## Bos taurus DnaJ homolog subfamily C member 11 (DNAJC11)

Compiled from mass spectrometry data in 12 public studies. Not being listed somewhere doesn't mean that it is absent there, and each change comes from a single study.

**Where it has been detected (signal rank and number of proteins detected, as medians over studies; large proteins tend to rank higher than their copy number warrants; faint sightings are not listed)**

• sperm	no. 760 of 2100 (2 studies, 650 to 870)
• MDBK cells (Bos taurus with Caprine alphaherpesvirus 1)	no. 1300 of 3100 (1 study)
• MDBK cells	no. 1400 of 3100 (1 study)
• kidney	no. 1900 of 5200 (1 study)
• blastocyst	no. 1300 of 2300 (1 study)
• granulosa cells	no. 1900 of 4100 (1 study)
• rumen epithelium	no. 1700 of 3000 (1 study)
• cumulus cells	no. 1400 of 2100 (1 study)
• myoblasts	no. 2400 of 4800 (1 study)
• anterior pituitary	no. 2200 of 3800 (1 study)
• arcuate nucleus	no. 2800 of 4300 (1 study)

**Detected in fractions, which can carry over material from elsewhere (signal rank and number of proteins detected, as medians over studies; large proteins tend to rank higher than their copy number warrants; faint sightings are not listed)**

• heart, mitochondria	no. 440 of 3500 (1 study)